**Cib1 – Calcium and integrin-binding protein 1 in Rattus norvegicus**

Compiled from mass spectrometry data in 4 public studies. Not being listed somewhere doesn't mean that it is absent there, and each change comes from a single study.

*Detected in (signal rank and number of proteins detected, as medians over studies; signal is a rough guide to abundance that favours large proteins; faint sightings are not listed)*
glomerulus | rank 2700 of 6200 (1 study)
cardiomyocytes | rank 2700 of 4000 (1 study)
kidney tubules | rank 4000 of 5900 (1 study)
frontal cortex | rank 4600 of 6700 (1 study)

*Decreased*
rat INS-1E insulinoma cells; thapsigargin 200 nM (4 h) vs untreated: 2.4× (n=2)
rat INS-1E insulinoma cells; thapsigargin 200 nM (16 h) vs untreated: 3.1× (n=2)
rat INS-1E insulinoma cells; thapsigargin 200 nM (24 h) vs untreated: 3.1× (n=2)